**Lipids of the basal ganglia in aged mice (positive-mode reversed-phase LC-MS) (rows 1–326 of 653)**

Basal ganglia tissue, collected as caudate putamen and basal forebrain, was dissected from saline-perfused 92-week-old male and female C57BL/6N mice. Lipid extracts made with methyl tert-butyl ether and methanol were analysed by reversed-phase liquid chromatography–mass spectrometry in positive ion mode.

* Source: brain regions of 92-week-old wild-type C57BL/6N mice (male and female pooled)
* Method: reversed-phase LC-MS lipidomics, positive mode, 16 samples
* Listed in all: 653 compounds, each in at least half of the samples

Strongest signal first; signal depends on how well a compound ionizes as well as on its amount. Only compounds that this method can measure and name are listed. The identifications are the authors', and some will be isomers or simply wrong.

| rank | compound |
| --- | --- |
| 1 | PC 16:0_18:1 |
| 2 | PC 16:0_16:0 |
| 3 | PC 16:0_18:0 |
| 4 | PC 18:0_20:4 |
| 5 | PC 16:0_22:6 |
| 6 | SM 18:1;O2/18:0 |
| 7 | PC 18:1_18:1 |
| 8 | PC 18:0_22:6 |
| 9 | PC 16:0_16:1 |
| 10 | PC 18:1_22:6 |
| 11 | PC 18:1_20:4 |
| 12 | SM 18:2;O2/18:0 |
| 13 | PC 16:0_18:2 |
| 14 | PE 38:6 |
| 15 | PC 14:0_16:0 |
| 16 | SM 42:2;O2 |
| 17 | HexCer 18:1;O2/24:1 |
| 18 | PC O-32:0 |
| 19 | PE O-37:1 or PE P-37:0 |
| 20 | PE P-38:4 or PE O-38:5 |
| 21 | PC O-34:1 or PC P-34:0 |
| 22 | Cholesterol |
| 23 | Cer 18:1;O2/18:0 |
| 24 | DG 18:0_20:4 |
| 25 | PE P-36:1 or PE O-36:2 |
| 26 | PE P-18:1_16:0 or PE O-18:2_16:0 |
| 27 | PC 16:0_20:3 |
| 28 | PE P-18:1_22:4 or PE O-18:2_22:4 |
| 29 | PE P-18:1_20:1 or PE O-18:2_20:1 |
| 30 | PE 18:1_18:1 |
| 31 | PC 16:0_22:4 |
| 32 | PC 18:0_22:4 |
| 33 | PE P-36:4 or PE O-36:5 |
| 34 | PC P-32:0 or PC O-32:1 |
| 35 | PC 17:0_18:1 |
| 36 | PE 18:0_22:4 |
| 37 | PE O-18:1_22:4 or PE P-18:0_22:4 |
| 38 | SM 18:1;O2/16:0 |
| 39 | PE 36:4 |
| 40 | PC 18:0_20:1 |
| 41 | GlcCer 18:1;O2/24:1 |
| 42 | Cer 18:2;O2/18:0 |
| 43 | PC 18:1_20:1 |
| 44 | PC 18:1_18:2 |
| 45 | SM 20:1;O2/18:0 |
| 46 | DG 18:0_18:1 |
| 47 | HexCer 18:2;O2/24:1 |
| 48 | PC 16:0_17:1 |
| 49 | SHexCer 18:1;O2/24:1 |
| 50 | HexCer 18:1;O2/22:0 |
| 51 | PC 31:1 |
| 52 | PC 15:0_16:0 |
| 53 | PC 20:1_20:4 |
| 54 | HexCer 18:1;O2/18:0 |
| 55 | GlcCer 42:1;O2 |
| 56 | SM 18:1;O2/22:0 |
| 57 | HexCer 18:1;O2/23:0 |
| 58 | DG 16:0_18:1 |
| 59 | PE O-37:2 or PE P-37:1 |
| 60 | PC 20:1_20:1 |
| 61 | HexCer 18:1;O2/20:0 |
| 62 | PS 18:1_18:1 |
| 63 | HexCer 18:1;O2/24:2 |
| 64 | HexCer 18:2;O2/22:0 |
| 65 | PC O-34:0 |
| 66 | PE O-38:6 or PE P-38:5 |
| 67 | PS 18:0_22:4 |
| 68 | PC O-36:3 or PC P-36:2 |
| 69 | LPC 18:1 |
| 70 | HexCer 19:1;O2/24:1 |
| 71 | SM 15:0;O2/21:0 |
| 72 | HexCer d41:2 |
| 73 | CAR 16:0 |
| 74 | PC O-38:1 or PC P-38:0 |
| 75 | PC 18:0_18:0 |
| 76 | Cer 18:1;O2/24:1 |
| 77 | PC 42:7 |
| 78 | PC 18:1_20:3 |
| 79 | PI 36:4 |
| 80 | SM 40:2;O2 |
| 81 | PC 37:1 |
| 82 | LPC 16:0 |
| 83 | PC 38:3 |
| 84 | LPE 22:6 |
| 85 | HexCer 18:1;O2/26:5 |
| 86 | PE O-39:5 or PE P-39:4 |
| 87 | PC 36:1 |
| 88 | PC 17:0_20:4 |
| 89 | PC 16:0_22:5 |
| 90 | LPE 18:1 |
| 91 | PE P-18:1_20:2 or PE O-18:2_20:2 |
| 92 | PE 18:0_22:5 |
| 93 | DG 16:0_20:4 |
| 94 | PC 16:0_24:4 |
| 95 | PC 20:4_22:6 |
| 96 | PE 18:1_20:3 |
| 97 | PC O-36:2 or PC P-36:1 |
| 98 | PC 38:2 |
| 99 | PE 18:0_20:1 |
| 100 | PE 18:1_20:1 |
| 101 | PE P-18:1_20:3 or PE O-18:2_20:3 |
| 102 | PE O-34:1 |
| 103 | PC O-36:4 or PC P-36:3 |
| 104 | SM 18:1;O2/23:0 |
| 105 | SM 42:0;O2 |
| 106 | PE P-36:3 or PE O-36:4 |
| 107 | PC 37:2 |
| 108 | DG 18:1_18:1 |
| 109 | PE 18:0_20:3 |
| 110 | Cer 20:1;O2/18:0 |
| 111 | CAR 18:1 |
| 112 | PC 18:0_20:3 |
| 113 | PI 34:0 |
| 114 | HexCer 18:0;O2/24:1 |
| 115 | LPE 18:0 |
| 116 | SM 36:1;O2 |
| 117 | DG 18:1_20:4 |
| 118 | SHexCer 18:1;O2/24:1;O |
| 119 | PC 18:2_20:4 |
| 120 | PC P-38:6 or PC O-38:7 |
| 121 | SM 42:1;O2 |
| 122 | PC 22:0_18:1 |
| 123 | PC O-34:2 or PC P-34:1 |
| 124 | PC 36:4 |
| 125 | PC 20:2_20:4 |
| 126 | PE 18:1_18:2 |
| 127 | PC 17:1_18:1 |
| 128 | PC O-36:1 or PC P-36:0 |
| 129 | PS 22:4_22:6 |
| 130 | PE O-38:5 or PE P-38:4 |
| 131 | PC 41:2 |
| 132 | PC 20:4_20:4 |
| 133 | PC 34:0 |
| 134 | PE P-18:1_22:1 or PE O-18:2_22:1 |
| 135 | SHexCer 18:1;O2/24:0 |
| 136 | SHexCer 18:1;O2/24:0;O |
| 137 | DG 16:0_18:0 |
| 138 | PE O-40:10 or PE P-40:9 |
| 139 | PE O-42:11 |
| 140 | PC 18:1_24:1 |
| 141 | PE 44:12 |
| 142 | CAR 14:0 |
| 143 | PC 17:0_22:6 |
| 144 | TG 16:0_16:0_18:1 |
| 145 | PC 16:1_20:4 |
| 146 | DG 18:0_22:6 |
| 147 | PC 22:6_22:6 |
| 148 | Cer 18:1;O2/23:0 |
| 149 | Sphingosine |
| 150 | DG 18:2_20:4 |
| 151 | HexCer 18:0;O3/21:1;O |
| 152 | PE O-42:9 or PE P-42:8 |
| 153 | PE O-36:1 |
| 154 | DG 34:1 |
| 155 | SM 40:0;O3 |
| 156 | PG 16:0_18:1 |
| 157 | PS 18:0_20:1 |
| 158 | PE O-40:4 |
| 159 | PC 18:0_24:4 |
| 160 | PC O-38:6 |
| 161 | DG 18:0_20:1 |
| 162 | SM 38:0;O3 |
| 163 | PE P-18:1_22:5 or PE O-18:2_22:5 |
| 164 | PC 37:0 |
| 165 | PE P-16:0_24:4 or PE O-16:1_24:4 |
| 166 | TG 16:0_18:0_18:1 |
| 167 | PC 21:0_18:1 |
| 168 | CAR 18:0 |
| 169 | PE 16:1_18:1 |
| 170 | PC 18:0_22:5 |
| 171 | TG 50:0 |
| 172 | TG 16:0_17:1_18:1 |
| 173 | PC O-32:1 or PC P-32:0 |
| 174 | DG 18:0_18:0 |
| 175 | PC 24:0_18:1 |
| 176 | PC O-38:3 or PC P-38:2 |
| 177 | PC 16:0_17:0 |
| 178 | HexCer 18:1;O2/25:0 |
| 179 | PE O-40:6 or PE O-40:7 |
| 180 | DG 18:0_22:4 |
| 181 | PC 20:0_20:4 |
| 182 | PC 41:5 |
| 183 | HexCer 18:2;O2/23:0 |
| 184 | DG 16:0_16:0 |
| 185 | TG 14:0_16:0_18:0 |
| 186 | SHexCer 18:1;O2/24:2 |
| 187 | LPE 20:1 |
| 188 | LPC 18:0 |
| 189 | PC 16:1_22:6 |
| 190 | PS 22:6_22:6 |
| 191 | DG 18:0_20:3 |
| 192 | DG 18:0_18:2 |
| 193 | PC O-38:5 |
| 194 | DG 18:1_20:1 |
| 195 | PE 19:0_18:1 |
| 196 | LPC 20:4 |
| 197 | PI 40:6 |
| 198 | LPE 20:4 |
| 199 | PE P-20:0_20:4 or PE O-20:1_20:4 |
| 200 | PE O-42:10 |
| 201 | PI 38:6 |
| 202 | PE P-38:5 or PE O-38:6 |
| 203 | BMP 22:6_22:6 |
| 204 | PC O-39:7 or PC P-39:6 |
| 205 | PS 40:2 |
| 206 | HexCer 18:2;O2/20:0 |
| 207 | SHexCer 18:1;O2/22:0 |
| 208 | HexCer d42:3 |
| 209 | SHexCer 18:1;O2/23:0 |
| 210 | HexCer 16:2;O2/24:0 |
| 211 | PS 38:3 |
| 212 | PC 36:5 |
| 213 | PE 42:7 |
| 214 | SM 43:2;O2 |
| 215 | PC O-38:2 or PC P-38:1 |
| 216 | CAR 20:4 |
| 217 | TG 16:0_18:1_22:6 |
| 218 | PE 42:10 |
| 219 | PE O-40:5 or PE P-40:4 |
| 220 | TG 16:0_18:1_18:1 |
| 221 | PC 38:5 |
| 222 | PC 18:0_24:6 |
| 223 | PI 36:1 |
| 224 | PC O-30:0 |
| 225 | PE O-40:9 |
| 226 | LPE O-18:2 |
| 227 | PS 38:5 |
| 228 | PE P-16:0_16:1 |
| 229 | PC 22:1_20:4 |
| 230 | SM 34:0;O2 |
| 231 | PE O-18:2_20:4 or PE P-18:1_20:4 |
| 232 | PC 38:1 |
| 233 | PS 40:1 |
| 234 | LPE O-18:1 or LPE P-18:0 |
| 235 | PG 18:2_18:2 |
| 236 | PC 36:2 |
| 237 | PC 23:0_18:1 |
| 238 | PE 16:0_22:5 |
| 239 | PE P-36:2 or PE O-36:3 |
| 240 | PE 16:0_20:3 |
| 241 | PC 35:0 |
| 242 | TG 16:0_16:0_22:6 |
| 243 | HexCer 18:0;O2/22:0 |
| 244 | PE P-38:0 or PE O-38:1 |
| 245 | HexCer d43:3 |
| 246 | SHexCer 18:1;O2/22:1 |
| 247 | HexCer 18:1;O2/24:0 |
| 248 | PE 16:1_20:4 |
| 249 | PC 40:7 |
| 250 | PE P-37:1 or PE O-37:2 |
| 251 | SM 38:0;O2 |
| 252 | PC P-40:7 or PC O-40:8 |
| 253 | PS 38:2 |
| 254 | LPE 16:0 |
| 255 | PE 17:0_20:4 |
| 256 | HexCer 37:0;O3 |
| 257 | SHexCer 18:1;O2/25:1 |
| 258 | PE O-33:1 or PE P-33:0 |
| 259 | PC 24:1_20:4 |
| 260 | PC 42:6 |
| 261 | Cer 41:1;O2 |
| 262 | PE 21:1 |
| 263 | HexCer 18:1;O2/22:1 |
| 264 | HexCer 18:0;O2/24:2 |
| 265 | DG 16:0_22:4 |
| 266 | TG 16:0_18:0_20:0 |
| 267 | Cer 18:2;O2/20:0 |
| 268 | PC O-36:0 |
| 269 | PC 38:4 |
| 270 | PC O-40:7 or PC P-40:6 |
| 271 | SM 42:0;O3 |
| 272 | PC 16:0_18:3 |
| 273 | TG 56:7 |
| 274 | Cer 42:1;O2 |
| 275 | PE P-40:1 or PE O-40:2 |
| 276 | SM 39:1;O2 |
| 277 | LPC 22:6 |
| 278 | PC 42:5 |
| 279 | PE O-40:8 |
| 280 | SM 42:1;O3 |
| 281 | PI 38:4 |
| 282 | Cer 34:1;O2 |
| 283 | PE 40:7 |
| 284 | PE O-22:4 or PE P-22:3 |
| 285 | HexCer 18:1;O2/16:0 |
| 286 | SM 36:2;O3 |
| 287 | PS 40:7 |
| 288 | PC O-38:4 or PC P-38:3 |
| 289 | PC 22:0_18:2 |
| 290 | PC 39:2 |
| 291 | TG 16:0_18:0_22:6 |
| 292 | Hex2Cer 18:1;O2/18:0 |
| 293 | PE 40:6 |
| 294 | PC 58:6 |
| 295 | PE P-39:2 or PE O-39:3 |
| 296 | HexCer 18:2;O2/18:0 |
| 297 | SM 40:0;O2 |
| 298 | DG 16:0_18:2 |
| 299 | PE 17:0_18:1 |
| 300 | PC O-42:4 or PC P-42:3 |
| 301 | CAR 16:1 |
| 302 | PC 33:1 |
| 303 | PC 39:5 |
| 304 | PE 41:6 |
| 305 | PE 18:0_24:4 |
| 306 | PC 18:2_18:2 |
| 307 | PE 16:1_22:6 |
| 308 | DG 20:1_20:4 |
| 309 | TG 18:0_18:1_18:1 |
| 310 | PE P-40:3 or PE O-40:4 |
| 311 | PC O-38:5 or PC P-38:4 |
| 312 | PC 35:2 |
| 313 | Cer 18:0;O2/18:0 |
| 314 | Cer 18:2;O2/24:1 |
| 315 | HexCer 18:1;O2/26:1 |
| 316 | HexCer 18:0;O2/24:0 |
| 317 | PG 16:0_16:0 |
| 318 | PS 42:2 |
| 319 | DG 18:1_22:1 |
| 320 | PS 44:12 |
| 321 | PC 42:9 |
| 322 | PE 18:1_22:1 |
| 323 | TG 16:0_18:0_20:1 |
| 324 | DG 18:1_18:2 |
| 325 | PC 22:0_20:4 |
| 326 | PC 40:3 |

The most intense signals are phosphatidylcholines, led by PC 16:0_18:1 and PC 16:0_16:0, with polyunsaturated species such as PC 18:0_20:4 and PC 16:0_22:6 well behind. Positive-mode signal favours choline-containing lipids, so the ranking is not a measure of absolute amount.